**Candida albicans orf19.12703 – Putative alanine--tRNA ligase**

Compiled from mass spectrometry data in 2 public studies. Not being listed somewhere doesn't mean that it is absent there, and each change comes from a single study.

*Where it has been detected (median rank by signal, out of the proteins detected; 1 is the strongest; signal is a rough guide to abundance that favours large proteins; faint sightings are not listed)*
cultured cells | rank 2100 of 3300 (1 study)
bone marrow-derived macrophages (Mus musculus with Candida albicans) | rank 5600 of 9300 (1 study)

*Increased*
Candida albicans SC5314 cells; Spider medium vs YNB minimal medium: 2.1-fold (n=4)